## wis4 – MAP kinase kinase kinase wis4, Schizosaccharomyces pombe

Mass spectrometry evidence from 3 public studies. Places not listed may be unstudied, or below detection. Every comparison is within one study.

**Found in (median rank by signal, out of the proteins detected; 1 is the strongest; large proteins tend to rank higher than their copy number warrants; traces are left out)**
* cultured cells | rank 1400 of 3600 (1 study)

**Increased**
* phosphate-free medium for 8 h vs before starvation — Schizosaccharomyces pombe whole-cell lysates — 1.3-fold
* phosphate-free medium for 12 h vs before starvation — Schizosaccharomyces pombe whole-cell lysates — 1.4-fold
* phosphate-free medium for 24 h vs before starvation — Schizosaccharomyces pombe whole-cell lysates — 1.3-fold

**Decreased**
* phosphate starvation for 12 h vs phosphate-replete medium — culture medium of Schizosaccharomyces pombe cells grown in defined synthetic medium for 12 h — 1.5-fold (n=3)